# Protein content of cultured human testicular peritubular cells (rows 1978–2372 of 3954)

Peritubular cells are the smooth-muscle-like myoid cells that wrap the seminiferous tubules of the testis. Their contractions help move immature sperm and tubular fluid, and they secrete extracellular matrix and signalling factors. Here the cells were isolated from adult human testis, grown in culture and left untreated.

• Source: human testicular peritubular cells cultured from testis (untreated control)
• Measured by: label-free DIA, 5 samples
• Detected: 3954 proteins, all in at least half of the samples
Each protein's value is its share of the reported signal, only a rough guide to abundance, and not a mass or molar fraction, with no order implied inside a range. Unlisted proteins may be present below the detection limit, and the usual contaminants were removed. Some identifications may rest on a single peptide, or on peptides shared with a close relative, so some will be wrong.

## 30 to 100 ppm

| symbol | protein name |
| --- | --- |
| ABCC4 | ATP-binding cassette sub-family C member 4 |
| ABCD3 | ATP-binding cassette sub-family D member 3 |
| ABI3BP | Target of Nesh-SH3 |
| ACACA | Acetyl-CoA carboxylase 1 |
| ACADSB | Short/branched chain specific acyl-CoA dehydrogenase, mitochondrial |
| ACOT8 | Acyl-coenzyme A thioesterase 8 |
| ACOX1 | Peroxisomal acyl-coenzyme A oxidase 1 |
| ACOX3 | Peroxisomal acyl-coenzyme A oxidase 3 |
| ACP2 | Lysosomal acid phosphatase |
| ACSL1 | Long-chain-fatty-acid--CoA ligase 1 |
| ACSS2 | Acetyl-coenzyme A synthetase, cytoplasmic |
| ACTR10 | Actin-related protein 10 |
| ADI1 | Acireductone dioxygenase |
| ADISSP | Adipose-secreted signaling protein |
| ADPGK | ADP-dependent glucokinase |
| ADSL | Adenylosuccinate lyase |
| ADSS2 | Adenylosuccinate synthetase isozyme 2 |
| AGK | Acylglycerol kinase, mitochondrial |
| AGO2/AGO1/AGO3 | Protein argonaute-2 |
| AK4 | Adenylate kinase 4, mitochondrial |
| AKR1B10 | Aldo-keto reductase family 1 member B10 |
| ALDH3A2 | Aldehyde dehydrogenase family 3 member A2 |
| ANO10 | Anoctamin-10 |
| ANO6 | Anoctamin-6 |
| ANTXR2 | Anthrax toxin receptor 2 |
| AP3M1 | AP-3 complex subunit mu-1 |
| APOD | Apolipoprotein D |
| ARFGAP1 | ADP-ribosylation factor GTPase-activating protein 1 |
| ARFGAP3 | ADP-ribosylation factor GTPase-activating protein 3 |
| ARFIP1 | Arfaptin-1 |
| ARHGEF2 | Rho guanine nucleotide exchange factor 2 |
| ARMC1 | Armadillo repeat-containing protein 1 |
| ARSA | Arylsulfatase A |
| ARSB | Arylsulfatase B |
| ASNS | Asparagine synthetase [glutamine-hydrolyzing] |
| ASPM | Abnormal spindle-like microcephaly-associated protein |
| ATAD1 | Outer mitochondrial transmembrane helix translocase |
| ATG3 | Ubiquitin-like-conjugating enzyme ATG3 |
| ATP1B1 | Sodium/potassium-transporting ATPase subunit beta-1 |
| BABAM2 | BRISC and BRCA1-A complex member 2 |
| BAD | Bcl2-associated agonist of cell death |
| BAG6 | Large proline-rich protein BAG6 |
| BICC1 | Protein bicaudal C homolog 1 |
| BIN3 | Bridging integrator 3 |
| BNIP3L | BCL2/adenovirus E1B 19 kDa protein-interacting protein 3-like |
| BOLA2 | BolA-like protein 2 |
| BOP1 | Ribosome biogenesis protein BOP1 |
| BPNT2 | Golgi-resident adenosine 3',5'-bisphosphate 3'-phosphatase |
| BRIX1 | Ribosome biogenesis protein BRX1 homolog |
| C1S | Complement C1s subcomponent |
| CA13 | Carbonic anhydrase 13 |
| CARHSP1 | Calcium-regulated heat-stable protein 1 |
| CARMIL1 | F-actin-uncapping protein LRRC16A |
| CASK | Peripheral plasma membrane protein CASK |
| CCDC47 | PAT complex subunit CCDC47 |
| CCDC91 | Coiled-coil domain-containing protein 91 |
| CD58 | Lymphocyte function-associated antigen 3 |
| CDC34/UBE2R2 | Ubiquitin-conjugating enzyme E2 R1 |
| CDC42BPB | Serine/threonine-protein kinase MRCK beta |
| CDIPT | CDP-diacylglycerol--inositol 3-phosphatidyltransferase |
| CEP170 | Centrosomal protein of 170 kDa |
| CETN2 | Centrin-2 |
| CHMP3 | Charged multivesicular body protein 3 |
| CHMP6 | Charged multivesicular body protein 6 |
| CIAO2B | Cytosolic iron-sulfur assembly component 2B |
| CKB | Creatine kinase B-type |
| CLCC1 | Chloride channel CLIC-like protein 1 |
| CLIP1 | CAP-Gly domain-containing linker protein 1 |
| CLIP2 | CAP-Gly domain-containing linker protein 2 |
| CLPTM1 | Putative lipid scramblase CLPTM1 |
| CLPX | ATP-dependent clpX-like chaperone, mitochondrial |
| CNTNAP1 | Contactin-associated protein 1 |
| COASY | Bifunctional coenzyme A synthase |
| COG3 | Conserved oligomeric Golgi complex subunit 3 |
| COG7 | Conserved oligomeric Golgi complex subunit 7 |
| COL18A1 | Collagen alpha-1(XVIII) chain |
| COL4A2 | Collagen alpha-2(IV) chain |
| COMMD8 | COMM domain-containing protein 8 |
| COPG2 | Coatomer subunit gamma-2 |
| COPS7A | COP9 signalosome complex subunit 7a |
| CPOX | Oxygen-dependent coproporphyrinogen-III oxidase, mitochondrial |
| CPPED1 | Serine/threonine-protein phosphatase CPPED1 |
| CRAT | Carnitine O-acetyltransferase |
| CRYAB | Alpha-crystallin B chain |
| CSK | Tyrosine-protein kinase CSK |
| CSRP2 | Cysteine and glycine-rich protein 2 |
| CUL1 | Cullin-1 |
| CUL5 | Cullin-5 |
| DAPK3 | Death-associated protein kinase 3 |
| DBT | Lipoamide acyltransferase component of branched-chain alpha-keto acid dehydrogenase complex, mitochondrial |
| DCTD | Deoxycytidylate deaminase |
| DDX27 | Probable ATP-dependent RNA helicase DDX27 |
| DDX42 | ATP-dependent RNA helicase DDX42 |
| DGKA | Diacylglycerol kinase alpha |
| DIDO1 | Death-inducer obliterator 1 |
| DMRTC1 | Doublesex- and mab-3-related transcription factor C1 |
| DNAJB4/DNAJB1 | DnaJ homolog subfamily B member 4 |
| DNAJC11 | DnaJ homolog subfamily C member 11 |
| DNAJC13 | DnaJ homolog subfamily C member 13 |
| DNM1 | Dynamin-1 |
| DOCK7 | Dedicator of cytokinesis protein 7 |
| DPP9 | Dipeptidyl peptidase 9 |
| DRG1 | Developmentally-regulated GTP-binding protein 1 |
| DST | Dystonin |
| DTD1 | D-aminoacyl-tRNA deacylase 1 |
| DYNLT1 | Dynein light chain Tctex-type 1 |
| ECPAS | Proteasome adapter and scaffold protein ECM29 |
| EIF4G3 | Eukaryotic translation initiation factor 4 gamma 3 |
| EMC6 | ER membrane protein complex subunit 6 |
| EMC8 | ER membrane protein complex subunit 8 |
| ENDOD1 | Endonuclease domain-containing 1 protein |
| ENSA/ARPP19 | Alpha-endosulfine |
| EPS15L1 | Epidermal growth factor receptor substrate 15-like 1 |
| EPS8 | Epidermal growth factor receptor kinase substrate 8 |
| EPS8L2 | Epidermal growth factor receptor kinase substrate 8-like protein 2 |
| EXOC3 | Exocyst complex component 3 |
| EXOC4 | Exocyst complex component 4 |
| F3 | Tissue factor |
| FADS2 | Acyl-CoA 6-desaturase |
| FAF2 | FAS-associated factor 2 |
| FAM162A | Protein FAM162A |
| FAM50A | Protein FAM50A |
| FAM98A | Protein FAM98A |
| FDX1 | Adrenodoxin, mitochondrial |
| FECH | Ferrochelatase, mitochondrial |
| FHOD1 | FH1/FH2 domain-containing protein 1 |
| FNDC3A | Fibronectin type-III domain-containing protein 3A |
| FNDC3B | Fibronectin type III domain-containing protein 3B |
| FXR2 | RNA-binding protein FXR2 |
| FYCO1 | FYVE and coiled-coil domain-containing protein 1 |
| GALK1 | Galactokinase |
| GCC2 | GRIP and coiled-coil domain-containing protein 2 |
| GGCT | Gamma-glutamylcyclotransferase |
| GGCX | Vitamin K-dependent gamma-carboxylase |
| GHITM | Growth hormone-inducible transmembrane protein |
| GIGYF2 | GRB10-interacting GYF protein 2 |
| GIPC3/GIPC1 | PDZ domain-containing protein GIPC3 |
| GLTP | Glycolipid transfer protein |
| GNL1 | Guanine nucleotide-binding protein-like 1 |
| GNL3 | Guanine nucleotide-binding protein-like 3 |
| GNPNAT1 | Glucosamine 6-phosphate N-acetyltransferase |
| GOLIM4 | Golgi integral membrane protein 4 |
| GPX7 | Glutathione peroxidase 7 |
| GSK3B | Glycogen synthase kinase-3 beta |
| GTF2F1 | General transcription factor IIF subunit 1 |
| HCFC1 | Host cell factor 1 |
| HDDC2 | 5'-deoxynucleotidase HDDC2 |
| HMGB3 | High mobility group protein B3 |
| HNMT | Histamine N-methyltransferase |
| HNRNPH2 | Heterogeneous nuclear ribonucleoprotein H2 |
| HOOK3 | Protein Hook homolog 3 |
| IFIT1 | Antiviral innate immune response effector IFIT1 |
| IGBP1 | Immunoglobulin-binding protein 1 |
| IK | Protein Red |
| IKBKG | NF-kappa-B essential modulator |
| IL6ST | Interleukin-6 receptor subunit beta |
| IPO9 | Importin-9 |
| ISOC1 | Isochorismatase domain-containing protein 1 |
| ITGB3 | Integrin beta-3 |
| ITGB5 | Integrin beta-5 |
| KDELR3 | ER lumen protein-retaining receptor 3 |
| KDSR | 3-ketodihydrosphingosine reductase |
| KIF2A | Kinesin-like protein KIF2A |
| KPNA4 | Importin subunit alpha-3 |
| LAMB1 | Laminin subunit beta-1 |
| LAMTOR2 | Ragulator complex protein LAMTOR2 |
| LBH | Protein LBH |
| LBR | Delta(14)-sterol reductase LBR |
| LEMD2 | LEM domain-containing protein 2 |
| LIMS3/LIMS4 | LIM and senescent cell antigen-like-containing domain protein 3 |
| LNPEP | Leucyl-cystinyl aminopeptidase |
| LNPK | Endoplasmic reticulum junction formation protein lunapark |
| LPCAT1 | Lysophosphatidylcholine acyltransferase 1 |
| LPCAT2 | Lysophosphatidylcholine acyltransferase 2 |
| LPCAT3 | Lysophospholipid acyltransferase 5 |
| LRRC7 | Leucine-rich repeat-containing protein 7 |
| MACROD1 | ADP-ribose glycohydrolase MACROD1 |
| MAN2B2 | Epididymis-specific alpha-mannosidase |
| MCCC1 | Methylcrotonoyl-CoA carboxylase subunit alpha, mitochondrial |
| MECP2 | Methyl-CpG-binding protein 2 |
| MEST | Mesoderm-specific transcript homolog protein |
| MIA3 | Transport and Golgi organization protein 1 homolog |
| MICAL1 | [F-actin]-monooxygenase MICAL1 |
| MIEN1 | Migration and invasion enhancer 1 |
| MIX23 | Protein MIX23 |
| MMUT | Methylmalonyl-CoA mutase, mitochondrial |
| MPI | Mannose-6-phosphate isomerase |
| MRPL18 | Large ribosomal subunit protein uL18m |
| MRPL24 | Large ribosomal subunit protein uL24m |
| MRPL54 | Large ribosomal subunit protein mL54 |
| MRPL58 | Large ribosomal subunit protein mL62 |
| MRPL9 | Large ribosomal subunit protein bL9m |
| MRPS15 | Small ribosomal subunit protein uS15m |
| MRPS18B | Small ribosomal subunit protein mS40 |
| MRPS34 | Small ribosomal subunit protein mS34 |
| MSRB3 | Methionine-R-sulfoxide reductase B3 |
| MTCH1 | Mitochondrial carrier homolog 1 |
| MTHFD1L | Monofunctional C1-tetrahydrofolate synthase, mitochondrial |
| MTX1 | Metaxin-1 |
| MTX2 | Metaxin-2 |
| MXRA8 | Matrix remodeling-associated protein 8 |
| MYBBP1A | Myb-binding protein 1A |
| NAA50 | N-alpha-acetyltransferase 50 |
| NADK2 | NAD kinase 2, mitochondrial |
| NAGLU | Alpha-N-acetylglucosaminidase |
| NCBP2 | Nuclear cap-binding protein subunit 2 |
| NCK1 | SH2/SH3 adapter protein NCK1 |
| NDUFA13 | NADH dehydrogenase [ubiquinone] 1 alpha subcomplex subunit 13 |
| NDUFA7 | NADH dehydrogenase [ubiquinone] 1 alpha subcomplex subunit 7 |
| NDUFB5 | NADH dehydrogenase [ubiquinone] 1 beta subcomplex subunit 5, mitochondrial |
| NDUFS4 | NADH dehydrogenase [ubiquinone] iron-sulfur protein 4, mitochondrial |
| NDUFS8 | NADH dehydrogenase [ubiquinone] iron-sulfur protein 8, mitochondrial |
| NECTIN2 | Nectin-2 |
| NEK9 | Serine/threonine-protein kinase Nek9 |
| NEU1 | Sialidase-1 |
| NFU1 | NFU1 iron-sulfur cluster scaffold homolog, mitochondrial |
| NHLRC2 | NHL repeat-containing protein 2 |
| NIPSNAP1 | Protein NipSnap homolog 1 |
| NIPSNAP2 | Protein NipSnap homolog 2 |
| NIPSNAP3A | Protein NipSnap homolog 3A |
| NIT1 | Deaminated glutathione amidase |
| NLN | Neurolysin, mitochondrial |
| NMT2 | Glycylpeptide N-tetradecanoyltransferase 2 |
| NOP2 | 28S rRNA (cytosine(4447)-C(5))-methyltransferase |
| NPTN | Neuroplastin |
| NRBF2 | Nuclear receptor-binding factor 2 |
| NRDC | Nardilysin |
| NSUN2 | RNA cytosine C(5)-methyltransferase NSUN2 |
| NT5C2 | Cytosolic purine 5'-nucleotidase |
| NUP133 | Nuclear pore complex protein Nup133 |
| NUP155 | Nuclear pore complex protein Nup155 |
| NUP37 | Nucleoporin Nup37 |
| NUP50 | Nuclear pore complex protein Nup50 |
| NUP85 | Nuclear pore complex protein Nup85 |
| OS9 | Protein OS-9 |
| OSGEP | tRNA N6-adenosine threonylcarbamoyltransferase |
| PCBP3 | Poly(rC)-binding protein 3 |
| PDGFRB | Platelet-derived growth factor receptor beta |
| PELP1 | Proline-, glutamic acid- and leucine-rich protein 1 |
| PES1 | Pescadillo homolog |
| PEX19 | Peroxisomal biogenesis factor 19 |
| PEX3 | Peroxisomal biogenesis factor 3 |
| PFDN6 | Prefoldin subunit 6 |
| PGAM5 | Serine/threonine-protein phosphatase PGAM5, mitochondrial |
| PGP | Glycerol-3-phosphate phosphatase |
| PIGS | GPI-anchor transamidase component PIGS |
| PIGT | GPI-anchor transamidase component PIGT |
| PIP4K2B | Phosphatidylinositol 5-phosphate 4-kinase type-2 beta |
| PKD2 | Polycystin-2 |
| PLA2G4A | Cytosolic phospholipase A2 |
| PLPP3 | Phospholipid phosphatase 3 |
| PLSCR1 | Phospholipid scramblase 1 |
| PNN | Pinin |
| PNPLA6 | Patatin-like phospholipase domain-containing protein 6 |
| PNPT1 | Polyribonucleotide nucleotidyltransferase 1, mitochondrial |
| POGLUT1 | Protein O-glucosyltransferase 1 |
| POGLUT3 | Protein O-glucosyltransferase 3 |
| PPFIBP1/PPFIBP2 | Liprin-beta-1 |
| PPM1F | Protein phosphatase 1F |
| PPP1R12C | Protein phosphatase 1 regulatory subunit 12C |
| PPP1R2B/PPP1R2 | Protein phosphatase inhibitor 2 family member B |
| PPP1R9B | Neurabin-2 |
| PPP3R1 | Calcineurin subunit B type 1 |
| PPP5C | Serine/threonine-protein phosphatase 5 |
| PPT1 | Palmitoyl-protein thioesterase 1 |
| PRKACG | cAMP-dependent protein kinase catalytic subunit gamma |
| PRKCG/PRKCA/PRKCB | Protein kinase C gamma type |
| PRPF3 | U4/U6 small nuclear ribonucleoprotein Prp3 |
| PRPS2 | Ribose-phosphate pyrophosphokinase 2 |
| PRPSAP1 | Phosphoribosyl pyrophosphate synthase-associated protein 1 |
| PSIP1 | PC4 and SFRS1-interacting protein |
| PSMB8 | Proteasome subunit beta type-8 |
| PSME3 | Proteasome activator complex subunit 3 |
| PTBP2 | Polypyrimidine tract-binding protein 2 |
| PTGES2 | Prostaglandin E synthase 2 |
| PTGR1 | Prostaglandin reductase 1 |
| PTGS1 | Prostaglandin G/H synthase 1 |
| PWP1 | Periodic tryptophan protein 1 homolog |
| PYCARD | Apoptosis-associated speck-like protein containing a CARD |
| Q6ZSR9 | Uncharacterized protein FLJ45252 |
| QPCTL | Glutaminyl-peptide cyclotransferase-like protein |
| RAB21 | Ras-related protein Rab-21 |
| RAB27B | Ras-related protein Rab-27B |
| RAB3GAP1 | Rab3 GTPase-activating protein catalytic subunit |
| RAB4A | Ras-related protein Rab-4A |
| RAB9A/RAB9B | Ras-related protein Rab-9A |
| RABAC1 | Prenylated Rab acceptor protein 1 |
| RABL3 | Rab-like protein 3 |
| RAD50 | DNA repair protein RAD50 |
| RBM3 | RNA-binding protein 3 |
| RDH10 | Retinol dehydrogenase 10 |
| RHBDF1 | Inactive rhomboid protein 1 |
| RIDA | 2-iminobutanoate/2-iminopropanoate deaminase |
| RND3 | Rho-related GTP-binding protein RhoE |
| RNF213 | E3 ubiquitin-protein ligase RNF213 |
| RNPS1 | RNA-binding protein with serine-rich domain 1 |
| ROCK1 | Rho-associated protein kinase 1 |
| ROCK2 | Rho-associated protein kinase 2 |
| RPA1 | Replication protein A 70 kDa DNA-binding subunit |
| RPRD1B/RPRD1A | Regulation of nuclear pre-mRNA domain-containing protein 1B |
| RRP12 | RRP12-like protein |
| RRP9 | U3 small nucleolar RNA-interacting protein 2 |
| RRS1 | Ribosome biogenesis regulatory protein homolog |
| RUSF1 | RUS family member 1 |
| SAE1 | SUMO-activating enzyme subunit 1 |
| SAFB2 | Scaffold attachment factor B2 |
| SAMHD1 | Deoxynucleoside triphosphate triphosphohydrolase SAMHD1 |
| SAP18 | Histone deacetylase complex subunit SAP18 |
| SCD5 | Stearoyl-CoA desaturase 5 |
| SCPEP1 | Retinoid-inducible serine carboxypeptidase |
| SCYL1 | N-terminal kinase-like protein |
| SDF2L1 | Stromal cell-derived factor 2-like protein 1 |
| SEC24B | Protein transport protein Sec24B |
| SEL1L | Protein sel-1 homolog 1 |
| SEPHS1 | Selenide, water dikinase 1 |
| SERINC1 | Serine incorporator 1 |
| SERPINB9 | Serpin B9 |
| SF3A3 | Splicing factor 3A subunit 3 |
| SH3BP4 | SH3 domain-binding protein 4 |
| SH3GLB2 | Endophilin-B2 |
| SHFL | Shiftless antiviral inhibitor of ribosomal frameshifting protein |
| SKIC2 | Superkiller complex protein 2 |
| SKIC3 | Superkiller complex protein 3 |
| SLC12A4 | Solute carrier family 12 member 4 |
| SLC16A2 | Monocarboxylate transporter 8 |
| SLC25A20 | Mitochondrial carnitine/acylcarnitine carrier protein |
| SLC30A9 | Proton-coupled zinc antiporter SLC30A9, mitochondrial |
| SLC39A14 | Metal cation symporter ZIP14 |
| SLC39A7 | Zinc transporter SLC39A7 |
| SLC44A1 | Choline transporter-like protein 1 |
| SLIT3 | Slit homolog 3 protein |
| SMC1A | Structural maintenance of chromosomes protein 1A |
| SMU1 | WD40 repeat-containing protein SMU1 |
| SNAP29 | Synaptosomal-associated protein 29 |
| SOD3 | Extracellular superoxide dismutase [Cu-Zn] |
| SORBS3 | Vinexin |
| SORD | Sorbitol dehydrogenase |
| SPTBN5 | Spectrin beta chain, non-erythrocytic 5 |
| SRRM1 | Serine/arginine repetitive matrix protein 1 |
| SRSF11 | Serine/arginine-rich splicing factor 11 |
| STAT5B | Signal transducer and activator of transcription 5B |
| SULT2B1 | Sulfotransferase 2B1 |
| SUN2 | SUN domain-containing protein 2 |
| SYNE1 | Nesprin-1 |
| SYNGR1 | Synaptogyrin-1 |
| TACO1 | Translational activator of cytochrome c oxidase 1 |
| TBC1D17 | TBC1 domain family member 17 |
| TBC1D9B | TBC1 domain family member 9B |
| TBCC | Tubulin-specific chaperone C |
| TBCD | Tubulin-specific chaperone D |
| TES | Testin |
| TGM2 | Protein-glutamine gamma-glutamyltransferase 2 |
| THUMPD1 | THUMP domain-containing protein 1 |
| TLN2 | Talin-2 |
| TM9SF1 | Transmembrane 9 superfamily member 1 |
| TMCO1 | Calcium load-activated calcium channel |
| TMEM214 | Transmembrane protein 214 |
| TMEM263 | Transmembrane protein 263 |
| TMEM41B | Transmembrane protein 41B |
| TOM1 | Target of Myb1 membrane trafficking protein |
| TOMM22 | Mitochondrial import receptor subunit TOM22 homolog |
| TOR1AIP2 | Torsin-1A-interacting protein 2 |
| TRAPPC3 | Trafficking protein particle complex subunit 3 |
| TRH | Pro-thyrotropin-releasing hormone |
| TRIP10 | Cdc42-interacting protein 4 |
| TSKS | Testis-specific serine kinase substrate |
| TSPAN4 | Tetraspanin-4 |
| TST | Thiosulfate sulfurtransferase |
| TTC1 | Tetratricopeptide repeat protein 1 |
| TTLL12 | Tubulin--tyrosine ligase-like protein 12 |
| UBA3 | NEDD8-activating enzyme E1 catalytic subunit |
| UBA6 | Ubiquitin-like modifier-activating enzyme 6 |
| UBE2K | Ubiquitin-conjugating enzyme E2 K |
| UBLCP1 | Ubiquitin-like domain-containing CTD phosphatase 1 |
| UBQLN4/UBQLN1 | Ubiquilin-4 |
| UCHL5 | Ubiquitin carboxyl-terminal hydrolase isozyme L5 |
| UNC45A | Protein unc-45 homolog A |
| USP7 | Ubiquitin carboxyl-terminal hydrolase 7 |
| VAC14 | Protein VAC14 homolog |
| VBP1 | Prefoldin subunit 3 |
| VCAN | Versican core protein |
| VPS26B | Vacuolar protein sorting-associated protein 26B |
| VPS28 | Vacuolar protein sorting-associated protein 28 homolog |
| VPS4B | Vacuolar protein sorting-associated protein 4B |
| WASHC2C/WASHC2A | WASH complex subunit 2C |
| WDR43 | WD repeat-containing protein 43 |
| WDR44 | WD repeat-containing protein 44 |
| WIPI1 | WD repeat domain phosphoinositide-interacting protein 1 |
| WNT9A | Protein Wnt-9a |
| XPOT | Exportin-T |
| ZC3H14 | Zinc finger CCCH domain-containing protein 14 |
| ZFPL1 | Zinc finger protein-like 1 |
| ZFR | Zinc finger RNA-binding protein |
| ZNF428 | Zinc finger protein 428 |
| ZNF512 | Zinc finger protein 512 |